## Histone-lysine N-methyltransferase EZH2 (Ezh2), Rattus norvegicus

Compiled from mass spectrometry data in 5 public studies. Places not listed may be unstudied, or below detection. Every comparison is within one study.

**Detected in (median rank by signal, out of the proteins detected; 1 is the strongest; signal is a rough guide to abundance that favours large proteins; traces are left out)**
* thymus; rank 1800 of 3800 (1 study)
* heart primordium; rank 2800 of 7200 (1 study)
* INS-1E cells; rank 3900 of 10000 (1 study)
* R28 cells; rank 2600 of 4200 (1 study)
* primitive heart tube; rank 3500 of 7100 (1 study)

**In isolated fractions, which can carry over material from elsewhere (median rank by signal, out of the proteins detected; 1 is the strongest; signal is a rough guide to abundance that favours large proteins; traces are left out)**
* INS-1E cells, nucleus; rank 910 of 9300 (1 study)

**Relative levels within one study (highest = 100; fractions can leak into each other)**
* fractions of INS-1E cells: nucleus 100, whole 10, membranes 9, cytoplasm 3

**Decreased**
* rat INS-1E insulinoma cells; thapsigargin 200 nM (16 h) vs untreated: 1.4× (n=2)
* rat INS-1E insulinoma cells; thapsigargin 200 nM (24 h) vs untreated: 1.4× (n=2)

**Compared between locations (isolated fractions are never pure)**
* Rattus norvegicus INS-1E cells; cytoplasm vs total lysate: 4.3× lower (n=3)
* Rattus norvegicus INS-1E cells; nucleus vs total lysate: 9.7× higher (n=3)